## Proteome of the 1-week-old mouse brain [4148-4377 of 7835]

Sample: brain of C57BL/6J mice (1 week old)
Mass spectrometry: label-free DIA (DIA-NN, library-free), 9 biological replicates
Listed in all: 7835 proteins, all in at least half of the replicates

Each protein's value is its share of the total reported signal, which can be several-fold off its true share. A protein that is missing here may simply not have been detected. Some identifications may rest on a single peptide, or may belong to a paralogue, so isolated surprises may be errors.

4148. Hyaluronan and proteoglycan link protein 1 (Hapln1) | 19 ppm
4149. N-terminal kinase-like protein (Scyl1) | 19 ppm
4150. Mitochondrial potassium channel ATP-binding subunit (Abcb8) | 19 ppm
4151. Signal transducer and activator of transcription 1 (Stat1) | 19 ppm
4152. Guanylate cyclase (Gucy1a2) | 19 ppm
4153. Ribosomal L1 domain-containing protein 1 (Rsl1d1) | 19 ppm
4154. Solute carrier family 35 member F1 (Slc35f1) | 19 ppm
4155. Cleavage and polyadenylation specificity factor subunit 2 (Cpsf2) | 19 ppm
4156. Rap guanine nucleotide exchange factor 2 (Rapgef2) | 19 ppm
4157. Sulfite oxidase, mitochondrial (Suox) | 19 ppm
4158. Stromal cell-derived factor 2 (Sdf2) | 19 ppm
4159. Phosphatidate cytidylyltransferase, mitochondrial (Tamm41) | 19 ppm
4160. Paralemmin-3 (Palm3) | 19 ppm
4161. Immunoglobulin kappa constant (Igkc) | 19 ppm, detected in 6 of 9
4162. LIM domain-containing protein 2 (Limd2) | 19 ppm
4163. DNA-directed RNA polymerases I and III subunit RPAC1 (Polr1c) | 19 ppm
4164. Nonsense-mediated mRNA decay factor SMG8 (Smg8) | 19 ppm
4165. Mitochondrial inner membrane m-AAA protease component AFG3L1 (Afg3l1) | 19 ppm
4166. SWI/SNF-related matrix-associated actin-dependent regulator of chromatin subfamily D member 3 (Smarcd3) | 19 ppm
4167. Ubiquinone biosynthesis protein COQ9, mitochondrial (Coq9) | 18 ppm
4168. DnaJ homolog subfamily C member 9 (Dnajc9) | 18 ppm
4169. Ankyrin repeat and SOCS box protein 6 (Asb6) | 18 ppm, detected in 7 of 9
4170. RNA-binding protein 42 (Rbm42) | 18 ppm
4171. Kv channel-interacting protein 4 (Kcnip4) | 18 ppm
4172. Son of sevenless homolog 1 (Sos1) | 18 ppm
4173. NHL repeat-containing protein 2 (Nhlrc2) | 18 ppm
4174. Starch-binding domain-containing protein 1 (Stbd1) | 18 ppm, detected in 5 of 9
4175. Translation initiation factor eIF2 assembly protein (Cdc123) | 18 ppm
4176. A-kinase anchor protein 1, mitochondrial (Akap1) | 18 ppm
4177. TBC1 domain family, member 22B (Tbc1d22b) | 18 ppm
4178. Ubiquitin-conjugating enzyme E2 Q1 (Ube2q1) | 18 ppm
4179. T cell receptor alpha variable 7-5 (Trav7-5) | 18 ppm
4180. Pantothenate kinase 2, mitochondrial (Pank2) | 18 ppm
4181. PITH domain-containing protein 1 (Pithd1) | 18 ppm
4182. Sphingomyelin phosphodiesterase 2 (Smpd2) | 18 ppm
4183. SAM and SH3 domain-containing protein 1 (Sash1) | 18 ppm
4184. Exosome complex component 10 (Exosc10) | 18 ppm
4185. PCI domain-containing protein 2 (Pcid2) | 18 ppm
4186. Myocyte-specific enhancer factor 2C (Mef2c) | 18 ppm
4187. Homeobox protein Meis2 (Meis2) | 18 ppm
4188. Influenza virus NS1A-binding protein homolog (Ivns1abp) | 18 ppm
4189. TBC1 domain family member 14 (Tbc1d14) | 18 ppm
4190. Large ribosomal subunit protein bL28m (Mrpl28) | 18 ppm
4191. Sentrin-specific protease 3 (Senp3) | 18 ppm
4192. Vesicle-associated membrane protein 1 (Vamp1) | 18 ppm
4193. LEM domain-containing protein 2 (Lemd2) | 18 ppm
4194. Sacsin (Sacs) | 18 ppm
4195. Tubulinyl-Tyr carboxypeptidase 1 (Vash1) | 18 ppm
4196. CDP-diacylglycerol--glycerol-3-phosphate 3-phosphatidyltransferase, mitochondrial (Pgs1) | 18 ppm
4197. Olfactomedin-like protein 2A (Olfml2a) | 18 ppm
4198. Putative protein-lysine deacylase ABHD14B (Abhd14b) | 18 ppm
4199. Adhesion G protein-coupled receptor B1 (Adgrb1) | 18 ppm
4200. Peroxisomal membrane protein 4 (Pxmp4) | 18 ppm
4201. H/ACA ribonucleoprotein complex subunit 2 (Nhp2) | 18 ppm
4202. Regulator of microtubule dynamics protein 1 (Rmdn1) | 18 ppm
4203. Protein farnesyltransferase subunit beta (Fntb) | 18 ppm
4204. Citron Rho-interacting kinase (Cit) | 18 ppm
4205. CMP-sialic acid transporter (Slc35a1) | 18 ppm, detected in 7 of 9
4206. Mast/stem cell growth factor receptor Kit (Kit) | 18 ppm
4207. BLOC-1-related complex subunit 5 (Borcs5) | 18 ppm
4208. Voltage-gated potassium channel subunit beta-2 (Kcnab2) | 18 ppm
4209. Small ribosomal subunit protein bS21m (Mrps21) | 18 ppm
4210. Tetratricopeptide repeat protein 39C (Ttc39c) | 18 ppm
4211. Tyrosine-protein kinase ABL2 (Abl2) | 18 ppm
4212. Serine/threonine-protein kinase PRP4 homolog (Prp4k) | 18 ppm
4213. Aladin (Aaas) | 18 ppm
4214. Peroxisomal membrane protein PMP34 (Slc25a17) | 18 ppm
4215. E3 ubiquitin-protein ligase RNF123 (Rnf123) | 18 ppm
4216. Protein unc-13 homolog A (Unc13a) | 18 ppm
4217. Nidogen-2 (Nid2) | 18 ppm
4218. GDP-fucose protein O-fucosyltransferase 2 (Pofut2) | 18 ppm
4219. Eukaryotic elongation factor 2 kinase (Eef2k) | 18 ppm
4220. Transducin beta-like protein 2 (Tbl2) | 18 ppm
4221. Kelch-like ECH-associated protein 1 (Keap1) | 18 ppm
4222. Gamma-aminobutyric acid receptor subunit alpha-5 (Gabra5) | 18 ppm
4223. Oxidoreductase NAD-binding domain-containing protein 1 (Oxnad1) | 18 ppm
4224. CCR4-NOT transcription complex subunit 6-like (Cnot6l) | 18 ppm
4225. COMM domain-containing protein 7 (Commd7) | 18 ppm
4226. Pre-mRNA-splicing regulator WTAP (Wtap) | 18 ppm
4227. Small glutamine-rich tetratricopeptide repeat-containing protein beta (Sgtb) | 18 ppm
4228. General transcription factor IIF subunit 2 (Gtf2f2) | 18 ppm
4229. Acidic fibroblast growth factor intracellular-binding protein (Fibp) | 18 ppm
4230. Optineurin (Optn) | 18 ppm
4231. RNA-binding protein 5 (Rbm5) | 18 ppm
4232. Tissue alpha-L-fucosidase (Fuca1) | 18 ppm
4233. 2-amino-3-ketobutyrate coenzyme A ligase, mitochondrial (Gcat) | 18 ppm
4234. UDP-N-acetylhexosamine pyrophosphorylase (Uap1) | 18 ppm
4235. Excitatory amino acid transporter 3 (Slc1a1) | 18 ppm
4236. Phosphatidylserine decarboxylase proenzyme, mitochondrial (Pisd) | 18 ppm
4237. Methyltransferase-like 26 (Mettl26) | 18 ppm
4238. Large ribosomal subunit protein bL32m (Mrpl32) | 18 ppm
4239. Erlin-1 (Erlin1) | 18 ppm
4240. G-rich sequence factor 1 (Grsf1) | 18 ppm
4241. Tensin-1 (Tns1) | 18 ppm
4242. GPI-anchor transamidase component PIGU (Pigu) | 18 ppm
4243. Protein phosphatase 1F (Ppm1f) | 18 ppm
4244. EEF1A lysine methyltransferase 1 (Eef1akmt1) | 18 ppm
4245. NACHT and WD repeat domain-containing protein 2 (Nwd2) | 18 ppm
4246. F-box only protein 21 (Fbxo21) | 18 ppm
4247. Ras GTPase-activating protein 3 (Rasa3) | 18 ppm
4248. C-type lectin domain family 2 member L (Clec2l) | 18 ppm
4249. Biogenesis of lysosome-related organelles complex 1 subunit 2 (Bloc1s2) | 18 ppm, detected in 7 of 9
4250. Protein MIX23 (Mix23) | 18 ppm
4251. BCL11 transcription factor A (Bcl11a) | 18 ppm
4252. TBC domain-containing protein kinase-like protein (Tbck) | 18 ppm
4253. NADH-ubiquinone oxidoreductase chain 2 (mt-Nd2) | 18 ppm
4254. Nuclear distribution protein nudE homolog 1 (Nde1) | 18 ppm
4255. Guanine nucleotide-binding protein G(olf) subunit alpha (Gnal) | 18 ppm
4256. Phosphorylase b kinase regulatory subunit beta (Phkb) | 18 ppm
4257. CD63 antigen (Cd63) | 18 ppm
4258. Tuberin (Tsc2) | 18 ppm
4259. GRB10-interacting GYF protein 2 (Gigyf2) | 18 ppm
4260. Serine incorporator 3 (Serinc3) | 18 ppm
4261. Small ribosomal subunit protein mS31 (Mrps31) | 18 ppm
4262. Pannexin-1 (Panx1) | 18 ppm
4263. WASH complex subunit 5 (Washc5) | 18 ppm
4264. SWI/SNF complex subunit SMARCC1 (Smarcc1) | 18 ppm
4265. Perilipin-3 (Plin3) | 18 ppm
4266. Porphobilinogen deaminase (Hmbs) | 18 ppm
4267. Epidermal growth factor receptor substrate 15 (Eps15) | 18 ppm
4268. Uracil nucleotide/cysteinyl leukotriene receptor (Gpr17) | 18 ppm, detected in 7 of 9
4269. RNA-binding protein 27 (Rbm27) | 18 ppm
4270. Lys-63-specific deubiquitinase BRCC36 (Brcc3) | 18 ppm
4271. 5'-AMP-activated protein kinase subunit gamma-1 (Prkag1) | 18 ppm
4272. Sigma non-opioid intracellular receptor 1 (Sigmar1) | 18 ppm
4273. Nucleolar protein 4-like (Nol4l) | 18 ppm
4274. Zinc finger CCCH domain-containing protein 14 (Zc3h14) | 18 ppm
4275. PDZ domain-containing protein 8 (Pdzd8) | 18 ppm
4276. Trafficking protein particle complex 8 (Trappc8) | 18 ppm
4277. Ral GTPase-activating protein subunit alpha-1 (Ralgapa1) | 18 ppm
4278. Syntaphilin (Snph) | 18 ppm
4279. DnaJ homolog subfamily B member 14 (Dnajb14) | 18 ppm
4280. Probable aminopeptidase NPEPL1 (Npepl1) | 18 ppm
4281. Insulin-like growth factor 1 receptor (Igf1r) | 17 ppm
4282. Mitogen-activated protein kinase kinase kinase kinase 5 (Map4k5) | 17 ppm
4283. Vesicle-associated membrane protein 4 (Vamp4) | 17 ppm
4284. m-AAA protease-interacting protein 1, mitochondrial (Maip1) | 17 ppm
4285. Rab proteins geranylgeranyltransferase component A 1 (Chm) | 17 ppm
4286. DNA-directed primase/polymerase protein (Primpol) | 17 ppm
4287. AKT-interacting protein (Aktip) | 17 ppm
4288. Lymphotoxin-beta (Ltb) | 17 ppm
4289. F-BAR and double SH3 domains protein 2 (Fchsd2) | 17 ppm
4290. UDP-glucose 4-epimerase (Gale) | 17 ppm
4291. Pre-mRNA-splicing factor SYF1 (Xab2) | 17 ppm
4292. MKI67 FHA domain-interacting nucleolar phosphoprotein (Nifk) | 17 ppm
4293. Beta-1,3-glucosyltransferase (B3glct) | 17 ppm
4294. Folate receptor alpha (Folr1) | 17 ppm
4295. Dedicator of cytokinesis protein 1 (Dock1) | 17 ppm
4296. Protein MTSS 1 (Mtss1) | 17 ppm
4297. Glycerophosphocholine phosphodiesterase GPCPD1 (Gpcpd1) | 17 ppm
4298. Raftlin (Rftn1) | 17 ppm
4299. RNA polymerase II-associated factor 1 homolog (Paf1) | 17 ppm
4300. ERO1-like protein alpha (Ero1a) | 17 ppm
4301. 2-hydroxyacyl-CoA lyase 2 (Ilvbl) | 17 ppm
4302. Dynein axonemal light chain 1 (Dnal1) | 17 ppm
4303. Metabotropic glutamate receptor 2 (Grm2) | 17 ppm
4304. Signal transducer and activator of transcription 3 (Stat3) | 17 ppm
4305. Histone lysine acetyltransferase CREBBP (Crebbp) | 17 ppm
4306. Alpha/beta hydrolase domain-containing protein 17B (Abhd17b) | 17 ppm
4307. Uncharacterized protein C11orf96 homolog (Ag2) | 17 ppm
4308. Monocarboxylate transporter 2 (Slc16a7) | 17 ppm
4309. Set1/Ash2 histone methyltransferase complex subunit ASH2 (Ash2l) | 17 ppm
4310. Delta(14)-sterol reductase TM7SF2 (Tm7sf2) | 17 ppm
4311. PNMA family member 8B (Pnma8b) | 17 ppm
4312. Alpha-mannosidase 2x (Man2a2) | 17 ppm
4313. Dystrophia myotonica WD repeat-containing protein (Dmwd) | 17 ppm
4314. Paired amphipathic helix protein Sin3a (Sin3a) | 17 ppm
4315. Transcription factor p65 (Rela) | 17 ppm
4316. Ubiquitin thioesterase otulin (Otulin) | 17 ppm
4317. Testin (Tes) | 17 ppm
4318. Acetyl-coenzyme A transporter 1 (Slc33a1) | 17 ppm
4319. Coordinator of PRMT5 and differentiation stimulator (Coprs) | 17 ppm
4320. Phosphodiesterase (Pde4b) | 17 ppm
4321. Cyclin-dependent kinase 1 (Cdk1) | 17 ppm
4322. ATPase family, AAA domain-containing 2B (Atad2b) | 17 ppm
4323. Glycogen [starch] synthase, muscle (Gys1) | 17 ppm
4324. Non-lysosomal glucosylceramidase (Gba2) | 17 ppm
4325. U6 snRNA-associated Sm-like protein LSm1 (Lsm1) | 17 ppm
4326. Lysophospholipase-like protein 1 (Lyplal1) | 17 ppm
4327. E3 ubiquitin-protein ligase ARIH2 (Arih2) | 17 ppm
4328. DNA mismatch repair protein Msh2 (Msh2) | 17 ppm
4329. Retinol dehydrogenase 13 (Rdh13) | 17 ppm
4330. THO complex subunit 6 homolog (Thoc6) | 17 ppm
4331. CDGSH iron-sulfur domain-containing protein 3, mitochondrial (Cisd3) | 17 ppm
4332. Symplekin (Sympk) | 17 ppm
4333. Type 2 phosphatidylinositol 4,5-bisphosphate 4-phosphatase (Pip4p2) | 17 ppm
4334. Integrin alpha-1 (Itga1) | 17 ppm
4335. Testis-expressed protein 10 (Tex10) | 17 ppm
4336. Protocadherin gamma C3 (Pcdhgc3) | 17 ppm
4337. Mitochondrial transcription rescue factor 1 (Mtres1) | 17 ppm
4338. Citramalyl-CoA lyase, mitochondrial (Clybl) | 17 ppm
4339. Extended synaptotagmin-1 (Esyt1) | 17 ppm
4340. Cohesin subunit SA-2 (Stag2) | 17 ppm
4341. F-box and leucine-rich repeat protein 18 (Fbxl18) | 17 ppm
4342. ATP-dependent clpX-like chaperone, mitochondrial (Clpx) | 17 ppm
4343. FAD synthase (Flad1) | 17 ppm
4344. Solute carrier family 25 member 36 (Slc25a36) | 17 ppm, detected in 7 of 9
4345. X-ray repair cross-complementing protein 5 (Xrcc5) | 17 ppm
4346. Serine/threonine-protein kinase PAK 3 (Pak3) | 17 ppm
4347. ER lumen protein-retaining receptor 1 (Kdelr1) | 17 ppm
4348. Intraflagellar transport protein 56 (Ift56) | 17 ppm, detected in 8 of 9
4349. 5'-AMP-activated protein kinase subunit beta-2 (Prkab2) | 17 ppm
4350. Filamin-C (Flnc) | 17 ppm
4351. NHS-like protein 2 (Nhsl2) | 17 ppm
4352. Acyl-CoA-binding domain-containing protein 5 (Acbd5) | 17 ppm
4353. H(+)/Cl(-) exchange transporter 6 (Clcn6) | 17 ppm
4354. E3 ubiquitin-protein ligase TRIM33 (Trim33) | 17 ppm
4355. Zinc finger CCCH domain-containing protein 4 (Zc3h4) | 17 ppm
4356. UDP-glucose 6-dehydrogenase (Ugdh) | 17 ppm
4357. Exosome complex component RRP43 (Exosc8) | 17 ppm
4358. Lipoma-preferred partner homolog (Lpp) | 17 ppm
4359. Kinesin-like protein KIF16B (Kif16b) | 17 ppm
4360. Choline/ethanolamine kinase (Chkb) | 17 ppm
4361. Tetraspanin-31 (Tspan31) | 17 ppm
4362. bMERB domain-containing protein 1 (Bmerb1) | 17 ppm
4363. Peptidyl-prolyl cis-trans isomerase E (Ppie) | 17 ppm
4364. PX domain-containing protein kinase-like protein (Pxk) | 17 ppm
4365. Transmembrane protein 132B (Tmem132b) | 17 ppm
4366. Rhomboid domain-containing protein 2 (Rhbdd2) | 17 ppm
4367. Ufm1-specific protease 2 (Ufsp2) | 17 ppm
4368. OCIA domain-containing protein 2 (Ociad2) | 17 ppm
4369. Enhancer of mRNA-decapping protein 3 (Edc3) | 17 ppm
4370. Membrane-associated guanylate kinase, WW and PDZ domain-containing protein 2 (Magi2) | 17 ppm
4371. SWI/SNF-related matrix-associated actin-dependent regulator of chromatin subfamily D member 2 (Smarcd2) | 17 ppm
4372. Sec24-related gene family, member D (S. cerevisiae) (Sec24d) | 17 ppm
4373. Small integral membrane protein 8 (Smim8) | 17 ppm
4374. Lysine-specific demethylase PHF2 (Phf2) | 17 ppm
4375. Platelet-activating factor acetylhydrolase (Pla2g7) | 17 ppm
4376. Copine-7 (Cpne7) | 17 ppm
4377. Signal transducer and activator of transcription 5B (Stat5b) | 17 ppm